Sus scrofa RALBP1 RalA binding protein 1

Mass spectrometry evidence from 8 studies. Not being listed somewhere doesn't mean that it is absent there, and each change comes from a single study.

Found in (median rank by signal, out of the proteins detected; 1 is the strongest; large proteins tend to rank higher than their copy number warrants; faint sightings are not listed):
endometrium  #2000 of 5100 (1 study)
lung  #2600 of 6100 (1 study)
pituitary gland  #2900 of 6400 (1 study)
cerebral cortex  #2600 of 4600 (1 study)
caudate nucleus  #3000 of 5100 (1 study)
pancreatic ductal organoids  #3900 of 8300 (1 study)
granulosa cells  #2800 of 4300 (1 study)
pancreas  #4000 of 6500 (2 studies, 3500 to 4500)